Rattus norvegicus Erlec1 Endoplasmic reticulum lectin [D3ZF97]

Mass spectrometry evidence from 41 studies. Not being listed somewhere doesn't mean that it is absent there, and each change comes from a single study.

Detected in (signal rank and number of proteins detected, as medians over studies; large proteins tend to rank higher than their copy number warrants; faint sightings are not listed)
* prostate: #800 of 3900 (1 study)
* INS-1E cells: #1500 of 6300 (2 studies, 1300 to 1700)
* spermatocytes: #1300 of 4300 (1 study)
* spermatids: #1300 of 4200 (1 study)
* frontal cortex: #1600 of 6700 (1 study)
* medial prefrontal cortex: #1300 of 4500 (1 study)
* atrial cardiomyocytes: #1800 of 4400 (1 study)
* neurointermediate lobe of pituitary: #2400 of 7400 (2 studies, 1900 to 2800)
* cortical neurons: #2000 of 4700 (1 study)
* R28 cells: #2000 of 4200 (1 study)
* cultured neuronal cells: #2500 of 6300 (1 study)
* Sertoli cells: #2100 of 4400 (1 study)
* heart: #2700 of 6700 (1 study)
* bone marrow mesenchymal stromal cells: #2800 of 7300 (1 study)
* liver: #2200 of 4300 (4 studies, 2000 to 2900)
* hippocampus: #2600 of 5600 (5 studies, 2500 to 2900)
* nucleus accumbens: #2700 of 5900 (2 studies, 1300 to 4100)
* cerebellum molecular layer: #2600 of 5100 (1 study)
* RCS cells: #2100 of 3400 (1 study)
* cardiac fibroblasts: #1900 of 2800 (1 study)
* submandibular gland: #2500 of 4700 (1 study)
* INS-1 cells: #2600 of 5000 (1 study)
* cardiomyocytes: #2600 of 4800 (2 studies, 2300 to 2800)
* heart left ventricle: #2200 of 3300 (1 study)
* cerebellar white matter: #2700 of 4900 (1 study)
* glomerulus: #3100 of 6200 (1 study)
* left atrium: #3000 of 5600 (1 study)
* right atrium: #3100 of 5700 (1 study)
* medial amygdala: #2800 of 4500 (1 study)
* trigeminal ganglion: #2800 of 4800 (1 study)
* kidney: #3700 of 7600 (2 studies, 3100 to 4400)
* kidney tubules: #3500 of 5900 (1 study)
* left ventricle: #3400 of 5400 (1 study)
* right ventricle: #3400 of 5300 (1 study)
* testis: #3700 of 5600 (1 study)
* NR8383 cells: #4100 of 6000 (1 study)

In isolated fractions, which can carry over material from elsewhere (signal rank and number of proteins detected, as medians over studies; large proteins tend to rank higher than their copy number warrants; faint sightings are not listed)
* INS-1E cells, membranes: #930 of 9300 (1 study)
* frontal cortex, synaptosomes: #1100 of 6700 (1 study)
* INS-1E cells, nucleus: #1800 of 9300 (1 study)
* L6 myoblasts, membranes: #1500 of 6200 (1 study)
* liver, microsomes: #1400 of 5400 (1 study)

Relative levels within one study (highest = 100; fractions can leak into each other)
* fractions of INS-1E cells: membranes 100, nucleus 55, whole 47, cytoplasm 3

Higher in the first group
* liver of adult female Wistar rats; pregnancy (day 18 of gestation) vs non-pregnant: 1.9× (n=7)

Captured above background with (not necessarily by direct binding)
* streptavidin pull-downs of pacSph-labelled sphingolipid-protein complexes from Sgpl1-knockout rat Ins1E cells; UV crosslinking vs no UV, after pacSph labelling: 3.1× (n=4, technical repeats)

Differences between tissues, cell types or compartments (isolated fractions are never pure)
* Rattus norvegicus INS-1E cells; cytoplasm vs total lysate: 25× lower (n=3)
* Rattus norvegicus INS-1E cells; membrane fraction vs total lysate: 1.7× higher (n=3)